Title: H2BC20P (Putative histone H2B type 2-C) in Homo sapiens [Q6DN03]

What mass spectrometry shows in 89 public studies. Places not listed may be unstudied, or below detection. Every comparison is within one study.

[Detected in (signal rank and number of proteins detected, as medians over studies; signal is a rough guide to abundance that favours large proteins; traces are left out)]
* myotubes: no. 30 of 4800 (1 study)
* bone marrow plasma cells: no. 35 of 3900 (1 study)
* BE(2)-C cells: no. 43 of 3500 (1 study)
* kidney organoids: no. 47 of 3500 (1 study)
* 3D bone model: no. 47 of 3300 (1 study)
* oral squamous cell carcinoma: no. 79 of 4600 (1 study)
* middle temporal gyrus: no. 74 of 3200 (1 study)
* sensorimotor cortex: no. 83 of 3200 (1 study)
* vertebral bone marrow: no. 52 of 760 (1 study)
* DKFZ-BT66 cells: no. 170 of 5700 (1 study)
* DKFZ-BT40 cells: no. 180 of 5600 (1 study)
* AMO-1 cells: no. 180 of 5300 (1 study)
* OVCAR-8 cells: no. 230 of 6000 (1 study)
* temporal cortex: no. 280 of 5300 (1 study)
* cartilage chondrocytes: no. 280 of 3100 (1 study)
* skeletal muscle fibers: no. 250 of 1800 (3 studies, 140 to 250)
* UM-UC-3 cells: no. 490 of 5200 (1 study)
* exocrine pancreas parenchyma: no. 370 of 2500 (1 study)
* placenta barrier model: no. 640 of 7000 (1 study)
* stem cell-derived cardiomyocyte aggregates: no. 520 of 4000 (1 study)
* pancreatic cancer cells: no. 520 of 4000 (1 study)
* BT-549 cells: no. 680 of 6100 (2 studies, 650 to 700)
* MDA-MB-468 cells: no. 680 of 6200 (2 studies, 540 to 820)
* gingival crevicular fluid: no. 270 of 880 (1 study)
* dental plaque (microbial community with Homo sapiens): no. 480 of 2500 (1 study)
* sonicate fluid: no. 510 of 2700 (1 study)
* C-33 A cells: no. 370 of 1400 (1 study)
* spleen: no. 580 of 3200 (1 study)
* MDA-MB-231-LM2 cells: no. 890 of 5600 (1 study)
* iPSC-derived cardioids: no. 880 of 4600 (1 study)
* pancreatic stroma: no. 600 of 2000 (1 study)
* SK-BR-3 cells: no. 1000 of 5600 (1 study)
* Calu-3 cells (Homo sapiens with Severe acute respiratory syndrome coronavirus 2): no. 1100 of 5700 (2 studies, 87 to 2100)
* BT-474 cells: no. 1100 of 5200 (2 studies, 980 to 1200)
* Caco-2 cells (Homo sapiens with Severe acute respiratory syndrome coronavirus 2): no. 1200 of 5900 (2 studies, 150 to 2200)
* Hs 578T cells: no. 1100 of 5500 (1 study)
* cortical organoids: no. 1000 of 4100 (2 studies, 770 to 1200)
* T47D cells: no. 1100 of 4800 (3 studies, 1000 to 1400)
* OECM-1 cells: no. 1300 of 6700 (1 study)
* mammary gland: no. 540 of 950 (1 study)
* fibroblasts (Homo sapiens with Murine respirovirus): no. 1600 of 7300 (1 study)
* hTERT RPE-1 cells: no. 1600 of 7100 (1 study)
* breast tumor: no. 1200 of 4000 (2 studies, 88 to 2400)
* uterine fluid: no. 970 of 2400 (1 study)
* hippocampus: no. 1300 of 4100 (1 study)
* K029A cells: no. 1600 of 6600 (1 study)
* SiHa cells: no. 770 of 1400 (1 study)
* T24 cells: no. 1600 of 5700 (1 study)
* Huh7 cells (Homo sapiens with Severe acute respiratory syndrome coronavirus 2): no. 1900 of 7600 (1 study)
* 293T cells: no. 1900 of 7600 (1 study)
* Calu-3 cells: no. 1900 of 7400 (1 study)
* 293T cells (Homo sapiens with Severe acute respiratory syndrome coronavirus 2): no. 2000 of 7600 (1 study)
* white matter: no. 1900 of 6900 (1 study)
* ovarian clear cell carcinoma cells: no. 1800 of 6100 (1 study)
* fibroblasts (Homo sapiens with human cytomegalovirus): no. 2000 of 6600 (1 study)
* HFFF-TERT fibroblasts (Homo sapiens with human cytomegalovirus): no. 1900 of 5800 (1 study)
* astrocytes (Homo sapiens with Human immunodeficiency virus 1 with Severe acute respiratory syndrome coronavirus 2): no. 1900 of 5600 (1 study)
* Caco-2 cells: no. 2100 of 6800 (3 studies, 180 to 2500)
* urinary bladder: no. 1000 of 1600 (1 study)
* astrocytes (Homo sapiens with Severe acute respiratory syndrome coronavirus 2): no. 2000 of 5600 (1 study)
* renal proximal tubular epithelial cells: no. 2400 of 7500 (1 study)
* CD4+CCR6+ T cells: no. 2000 of 5000 (1 study)
* renal proximal tubular epithelial cells (Homo sapiens with BK polyomavirus): no. 2500 of 7500 (1 study)
* astrocytes: no. 2200 of 5600 (1 study)
* ovarian carcinoma: no. 2000 of 4400 (1 study)
* fibroblasts: no. 2600 of 7000 (2 studies, 1600 to 3600)
* T cells: no. 2100 of 4400 (1 study)
* lung: no. 2500 of 5900 (2 studies, 33 to 4900)
* pericytes (Homo sapiens with Human immunodeficiency virus 1 with Severe acute respiratory syndrome coronavirus 2): no. 2700 of 6500 (1 study)
* pleura: no. 2500 of 5500 (1 study)
* pericytes (Homo sapiens with Severe acute respiratory syndrome coronavirus 2): no. 2700 of 6500 (1 study)
* pericytes: no. 2800 of 6500 (1 study)
* HFFF-TERT fibroblasts (Homo sapiens with Human betaherpesvirus 5): no. 3100 of 7000 (2 studies, 2700 to 3500)
* SeAx cells: no. 2200 of 3500 (1 study)
* Huh7 cells (Homo sapiens with SARS coronavirus): no. 3100 of 6500 (1 study)
* U937 cells: no. 3300 of 6800 (2 studies, 3000 to 3600)
* fibroblasts (Homo sapiens with Human betaherpesvirus 5): no. 3400 of 6900 (1 study)
* HT-1080 cells: no. 3700 of 8200 (1 study)
* urothelial cells: no. 3700 of 7500 (1 study)
* urothelial cells (Homo sapiens with BK polyomavirus): no. 4200 of 7500 (1 study)
* cancer cell lines: no. 3900 of 6600 (1 study)
* U1 cells (Homo sapiens with Human immunodeficiency virus 1): no. 3900 of 6400 (1 study)
* Huh7 cells (Homo sapiens with MERS coronavirus): no. 4100 of 6900 (1 study)
* melanoma: no. 4400 of 7300 (1 study)
* cancer-associated fibroblasts: no. 4100 of 6400 (1 study)
* iPSC-derived neuronal cells: no. 4800 of 7600 (1 study)
* kidney tubular epithelial cells: no. 5400 of 9200 (1 study)

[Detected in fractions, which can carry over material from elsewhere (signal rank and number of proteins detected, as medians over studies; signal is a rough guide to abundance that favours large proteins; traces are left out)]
* glomerulus, extracellular matrix-enriched fraction: no. 15 of 1100 (1 study)
* PC-3 cells, extracellular vesicles: no. 62 of 3600 (1 study)
* HEK293T cells, mitochondria: no. 65 of 2700 (1 study)
* Jurkat cells, extracellular vesicles: no. 77 of 1600 (1 study)
* AMO-1 cells, cell surface: no. 190 of 3400 (1 study)
* LNCaP cells, extracellular vesicles: no. 250 of 3800 (1 study)
* NCI-H358 tumoroids, extracellular matrix extract: no. 220 of 2500 (1 study)
* kidney tubulointerstitium, cellular fraction: no. 230 of 2000 (1 study)
* HEK293T cells, lysosomes: no. 280 of 2700 (1 study)
* MM.1S cells, cell surface: no. 450 of 2900 (1 study)
* kidney tubulointerstitium, extracellular matrix-enriched fraction: no. 380 of 1500 (1 study)
* fibroblasts, nucleus (Homo sapiens with Murine respirovirus): no. 990 of 6600 (1 study)
* fibroblasts, nucleus: no. 1000 of 6600 (1 study)
* NCI-H358 cells in decellularized lung scaffold, extracellular matrix extract (Homo sapiens with Rattus norvegicus): no. 680 of 3000 (1 study)
* K562 cells, lysosomes: no. 890 of 3700 (1 study)
* HEK293T cells, microsomes: no. 1300 of 6400 (1 study)

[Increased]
* 50 µM mitragynine (24 h) vs DMSO vehicle — human HT-29 colorectal adenocarcinoma cells — 1.5x (n=5)
* 2 days after wounding vs 1 day after wounding — full-thickness skin biopsies from leg wounds of healthy older adults — 1.3x (n=14)
* periprosthetic joint infection vs non-infectious arthroplasty failure — sonicate fluid from arthroplasty components removed at revision surgery from people — 2.7x (n=24)
* sham-irradiated cultures at 7 days vs 1 day — 3D aggregates of human embryonic stem cell-derived cardiomyocytes (H9 line), 60 days old — 2x (n=5)
* SW620 vs SW480 cells — human SW620 colorectal adenocarcinoma cells vs human SW480 colorectal adenocarcinoma cells — 1.3x (n=3)

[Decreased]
* trastuzumab-resistant vs parental — human BT-474 breast cancer cells — 3.8x
* STM METTL3 inhibitor vs DMSO — cultured human cells — 1.3x (n=4)
* LYSET knockout vs wild type — lysosomes purified from human HEK293T cells — 2.7x (n=3)
* SARS-CoV infection (24 h) vs mock — human Huh7 hepatoma cells — 1.4x (n=3)
* SARS-CoV infection (48 h) vs mock — human Huh7 hepatoma cells — 1.4x (n=3)
* lesional psoriasis skin vs healthy control skin — laser-microdissected inner epidermis (excluding stratum corneum) of human skin biopsies — 1.8x (n=8)
* MYLIP knockdown vs non-targeting control — lysosomes isolated by Lyso-IP from human K562 CRISPRi cells (total lysosomal extract) — 2.1x (n=3)
* ATP6V1E1 knockdown vs non-targeting control — lysosomes isolated by Lyso-IP from human K562 CRISPRi cells (total lysosomal extract) — 4.6x (n=3)
* TGF-β1 (10 days) vs untreated — human MCF10A cells — 1.3x (n=2)
* palbociclib (7 days) vs DMSO, in serum-containing medium — human MDA-MB-231 breast cancer cells — 3.5x (n=2)
* palbociclib (7 days) vs DMSO, serum-free medium for the last 24 h — human MDA-MB-231 breast cancer cells — 3.4x (n=3)
* 5 uM brequinar (24 h) vs DMSO — human PaTu-8902 pancreatic cancer cells — 2.1x (n=3)
* aging vs control — human WI-38 fibroblast cells — 5.6x

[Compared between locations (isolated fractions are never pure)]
* type II vs type I fibers, before training — Homo sapiens skeletal muscle — 1.6x higher (n=12)